Title: NCU04370 – E1 ubiquitin-activating enzyme in Neurospora crassa

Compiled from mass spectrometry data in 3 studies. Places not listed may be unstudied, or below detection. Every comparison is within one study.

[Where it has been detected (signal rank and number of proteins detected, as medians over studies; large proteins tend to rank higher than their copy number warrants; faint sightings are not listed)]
- conidia — #93 of 3600 (1 study)
- mycelium — #140 of 3600 (1 study)
- cultured cells — #300 of 3200 (2 studies, 250 to 360)